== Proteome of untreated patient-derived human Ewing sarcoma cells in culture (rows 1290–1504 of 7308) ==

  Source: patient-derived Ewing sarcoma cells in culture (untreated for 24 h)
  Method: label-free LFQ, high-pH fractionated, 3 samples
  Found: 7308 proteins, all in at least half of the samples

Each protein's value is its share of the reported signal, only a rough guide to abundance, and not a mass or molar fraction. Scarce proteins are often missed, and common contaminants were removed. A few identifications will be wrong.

gene	protein_name	amount (ppm)
KIF23	Kinesin-like protein KIF23	110
ACAD9	Complex I assembly factor ACAD9, mitochondrial	110
RAB18	Ras-related protein Rab-18	110
PCYT2	Ethanolamine-phosphate cytidylyltransferase	110
PRCP	Lysosomal Pro-X carboxypeptidase	110
PM20D2	Xaa-Arg dipeptidase	110
FAM162A	Protein FAM162A	110
FTH1	Ferritin heavy chain	110
CNP	2',3'-cyclic-nucleotide 3'-phosphodiesterase	110
PITHD1	PITH domain-containing protein 1	110
ADRM1	Proteasomal ubiquitin receptor ADRM1	110
PGRMC1	Membrane-associated progesterone receptor component 1	110
ATP11C	Phospholipid-transporting ATPase	110
TYMS	Thymidylate synthase	110
ERAP1	Endoplasmic reticulum aminopeptidase 1	110
TMED9	Transmembrane emp24 domain-containing protein 9	110
EPHB3	Ephrin type-B receptor 3	110
MCCC2	Methylcrotonoyl-CoA carboxylase beta chain, mitochondrial	110
ATP5F1D	ATP synthase F(1) complex subunit delta, mitochondrial	110
GBE1	1,4-alpha-glucan-branching enzyme	110
PTGES2	Prostaglandin E synthase 2	110
PDLIM5	PDZ and LIM domain protein 5	110
MFN2	Mitofusin-2	110
PDCD11	Protein RRP5 homolog	110
GLUD1/GLUD2	Glutamate dehydrogenase 1, mitochondrial	110
SEC16A	Protein transport protein Sec16A	110
CCDC22	Coiled-coil domain-containing protein 22	110
TAF15	TATA-binding protein-associated factor 2N	110
STAG2	Cohesin subunit SA-2	110
ITCH	E3 ubiquitin-protein ligase Itchy homolog	110
CPNE4	Copine-4	110
PYGL	Glycogen phosphorylase, liver form	110
TP53BP1	TP53-binding protein 1	110
PSMD5	26S proteasome non-ATPase regulatory subunit 5	110
AP1B1	AP-1 complex subunit beta-1	110
PAPSS1	Bifunctional 3'-phosphoadenosine 5'-phosphosulfate synthase 1	110
CCNDBP1	Cyclin-D1-binding protein 1	110
PDS5B	Sister chromatid cohesion protein PDS5 homolog B	110
ATL3	Atlastin-3	110
PPP1CA	Serine/threonine-protein phosphatase PP1-alpha catalytic subunit	110
CASK	Peripheral plasma membrane protein CASK	110
PHPT1	14 kDa phosphohistidine phosphatase	110
TIMM44	Mitochondrial import inner membrane translocase subunit TIM44	100
RAVER1	Ribonucleoprotein PTB-binding 1	100
ARFGEF1	Brefeldin A-inhibited guanine nucleotide-exchange protein 1	100
THUMPD1	THUMP domain-containing protein 1	100
SDF4	45 kDa calcium-binding protein	100
LRRC40	Leucine-rich repeat-containing protein 40	100
ERO1A	ERO1-like protein alpha	100
DHX29	ATP-dependent RNA helicase DHX29	100
TSNAX	Translin-associated protein X	100
TM9SF2	Transmembrane 9 superfamily member 2	100
MACROH2A1	Core histone macro-H2A.1	100
NLN	Neurolysin, mitochondrial	100
ABCF2	ATP-binding cassette sub-family F member 2	100
MDN1	Midasin	100
NUP85	Nuclear pore complex protein Nup85	100
SEH1L	Nucleoporin SEH1	100
SUPT5H	Transcription elongation factor SPT5	100
SQOR	Sulfide:quinone oxidoreductase, mitochondrial	100
DDX42	ATP-dependent RNA helicase DDX42	100
LUC7L3	Luc7-like protein 3	100
OXSR1	Serine/threonine-protein kinase OSR1	100
NUP50	Nuclear pore complex protein Nup50	100
RFC5	Replication factor C subunit 5	100
ILVBL	2-hydroxyacyl-CoA lyase 2	100
EGFR	Epidermal growth factor receptor	100
EMC1	ER membrane protein complex subunit 1	100
RPL36	Large ribosomal subunit protein eL36	100
SNX12	Sorting nexin-12	100
TNPO3	Transportin-3	100
AAAS	Aladin	100
ALDH18A1	Delta-1-pyrroline-5-carboxylate synthase	100
GIT1	ARF GTPase-activating protein GIT1	100
RPA3	Replication protein A 14 kDa subunit	100
ITPA	Inosine triphosphate pyrophosphatase	100
AASS	Alpha-aminoadipic semialdehyde synthase, mitochondrial	100
SERINC1	Serine incorporator 1	100
VAMP3	Vesicle-associated membrane protein 3	100
TGFBI	Transforming growth factor-beta-induced protein ig-h3	100
IGF2BP1	Insulin-like growth factor 2 mRNA-binding protein 1	100
YBX3	Y-box-binding protein 3	100
HEATR1	HEAT repeat-containing protein 1	99
SNRPC	U1 small nuclear ribonucleoprotein C	99
COX5B	Cytochrome c oxidase subunit 5B, mitochondrial	99
DNAJA2	DnaJ homolog subfamily A member 2	99
MYBBP1A	Myb-binding protein 1A	99
AKT1	RAC-alpha serine/threonine-protein kinase	99
PI4K2A	Phosphatidylinositol 4-kinase type 2-alpha	99
CES1	Liver carboxylesterase 1	99
POLDIP3	Polymerase delta-interacting protein 3	99
GRPEL1	GrpE protein homolog 1, mitochondrial	99
STAMBP	STAM-binding protein	99
ZNF326	DBIRD complex subunit ZNF326	98
GNAI3	Guanine nucleotide-binding protein G(i) subunit alpha-3	98
PREP	Prolyl endopeptidase	98
M0R2C6	serine--tRNA ligase	98
TOMM22	Mitochondrial import receptor subunit TOM22 homolog	98
PTP4A2	Protein tyrosine phosphatase type IVA 2	98
IFI16	Gamma-interferon-inducible protein 16	98
NDUFA10	NADH dehydrogenase [ubiquinone] 1 alpha subcomplex subunit 10, mitochondrial	98
RBM25	RNA-binding protein 25	97
UTP20	Small subunit processome component 20 homolog	97
WDHD1	WD repeat and HMG-box DNA-binding protein 1	97
DDAH2	Putative hydrolase DDAH2	97
TUBG1/TUBG2	Tubulin gamma-1 chain	97
SMARCC1	SWI/SNF complex subunit SMARCC1	97
CPPED1	Serine/threonine-protein phosphatase CPPED1	96
YLPM1	YLP motif-containing protein 1	96
TCEA1	Transcription elongation factor A protein 1	96
STEAP1	STEAP1 protein	96
NEK9	Serine/threonine-protein kinase Nek9	96
CMIP	C-Maf-inducing protein	96
GLS	Glutaminase kidney isoform, mitochondrial	96
SLIT2	Slit homolog 2 protein	96
IQGAP2	Ras GTPase-activating-like protein IQGAP2	95
EIF3D	Eukaryotic translation initiation factor 3 subunit D	95
SAMM50	Sorting and assembly machinery component 50 homolog	95
EIF2B1	Translation initiation factor eIF2B subunit alpha	95
TPD52	Tumor protein D52	95
EIF1AX/EIF1AY	Eukaryotic translation initiation factor 1A, X-chromosomal	95
FSTL1	Follistatin-related protein 1	95
STEAP2	Metalloreductase STEAP2	95
PUM3	Pumilio homolog 3	95
THOC1	THO complex subunit 1	95
ATP6V1G1	V-type proton ATPase subunit G 1	95
MON2	Protein MON2 homolog	95
COMT	Catechol O-methyltransferase	94
ATP2C1	Calcium-transporting ATPase type 2C member 1	94
SF3B4	Splicing factor 3B subunit 4	94
KDM1A	Lysine-specific histone demethylase 1A	94
STX7	Syntaxin-7	94
PKN2	Serine/threonine-protein kinase N2	94
RUFY1	RUN and FYVE domain-containing protein 1	94
A0A0B4J2E5		94
NCBP1	Nuclear cap-binding protein subunit 1	94
ARL8A	ADP-ribosylation factor-like protein 8A	94
ATP6V0D1	V-type proton ATPase subunit d 1	94
CIRBP	Cold-inducible RNA-binding protein	94
COASY	Bifunctional coenzyme A synthase	93
UFL1	E3 UFM1-protein ligase 1	93
UGP2	UTP--glucose-1-phosphate uridylyltransferase	93
ACADVL	Very long-chain specific acyl-CoA dehydrogenase, mitochondrial	93
JCAD	Junctional cadherin 5-associated protein	93
SDC2	Syndecan-2	93
DECR1	2,4-dienoyl-CoA reductase [(3E)-enoyl-CoA-producing], mitochondrial	92
SMAD4	Mothers against decapentaplegic homolog 4	92
MKI67	Proliferation marker protein Ki-67	92
TMEM30A	Cell cycle control protein 50A	92
PI4KA	Phosphatidylinositol 4-kinase alpha	92
GSTM2	Glutathione S-transferase Mu 2	92
PLRG1	Pleiotropic regulator 1	92
ADI1	Acireductone dioxygenase	92
CARS1	Cysteine--tRNA ligase, cytoplasmic	92
SLFN11	Schlafen family member 11	92
CPD	Carboxypeptidase D	92
RBM15	RNA-binding protein 15	91
PSME3	Proteasome activator complex subunit 3	91
AQR	RNA helicase aquarius	91
RANBP3	Ran-binding protein 3	91
SLC25A5	ADP/ATP translocase 2	91
PSMB8	Proteasome subunit beta type-8	91
CHN2	Beta-chimaerin	91
SNRPA1	U2 small nuclear ribonucleoprotein A'	91
PBK	Lymphokine-activated killer T-cell-originated protein kinase	91
HEXA	Beta-hexosaminidase subunit alpha	91
GAA	Lysosomal alpha-glucosidase	91
DRG1	Developmentally-regulated GTP-binding protein 1	91
TMEM263	Transmembrane protein 263	91
RBM10	RNA-binding protein 10	90
DAB2	Disabled homolog 2	90
CACNA2D1	Voltage-dependent calcium channel subunit alpha-2/delta-1	90
RRAGC	Ras-related GTP-binding protein C	90
PPIL1	Peptidyl-prolyl cis-trans isomerase-like 1	90
MRPL46	Large ribosomal subunit protein mL46	90
PDIA5	Protein disulfide-isomerase A5	90
LYPLA2	Acyl-protein thioesterase 2	90
ABCF1	ATP-binding cassette sub-family F member 1	90
GABARAPL2	Gamma-aminobutyric acid receptor-associated protein-like 2	90
ADGRG2	Adhesion G-protein coupled receptor G2	89
HMGB3	High mobility group protein B3	89
SSR1	Translocon-associated protein subunit alpha	89
STT3A	Dolichyl-diphosphooligosaccharide--protein glycosyltransferase subunit STT3A	89
TRIP11	Thyroid receptor-interacting protein 11	89
PRKAG1	5'-AMP-activated protein kinase subunit gamma-1	89
FDFT1	Squalene synthase	89
WBP11	WW domain-binding protein 11	89
U2SURP	U2 snRNP-associated SURP motif-containing protein	89
XAB2	Pre-mRNA-splicing factor SYF1	89
TMOD3	Tropomodulin-3	88
SUCLG1	Succinate--CoA ligase [ADP/GDP-forming] subunit alpha, mitochondrial	88
PES1	Pescadillo homolog	88
CD83	CD83 antigen	88
MYLK	Myosin light chain kinase, smooth muscle	88
PURB	Transcriptional regulator protein Pur-beta	88
PRRC2A	Protein PRRC2A	88
STX12	Syntaxin-12	88
HGS	Hepatocyte growth factor-regulated tyrosine kinase substrate	88
GALK1	Galactokinase	88
ACOT9	Acyl-coenzyme A thioesterase 9, mitochondrial	88
DHFR	Dihydrofolate reductase	87
CTSA	Lysosomal protective protein	87
GOLGA7	Golgin subfamily A member 7	87
EMG1	Ribosomal RNA small subunit methyltransferase NEP1	87
VASP	Vasodilator-stimulated phosphoprotein	87
ALDH6A1	Methylmalonate-semialdehyde/malonate-semialdehyde dehydrogenase [acylating], mitochondrial	87
NHERF1	Na(+)/H(+) exchange regulatory cofactor NHE-RF1	87
QDPR	Dihydropteridine reductase	87
PDHB	Pyruvate dehydrogenase E1 component subunit beta, mitochondrial	87
TBL3	Transducin beta-like protein 3	87
USP24	Ubiquitin carboxyl-terminal hydrolase 24	87
IDI1	Isopentenyl-diphosphate Delta-isomerase 1	87
DNAJC5	DnaJ homolog subfamily C member 5	87
PTRH2	Peptidyl-tRNA hydrolase 2, mitochondrial	87
FAM50A	Protein FAM50A	87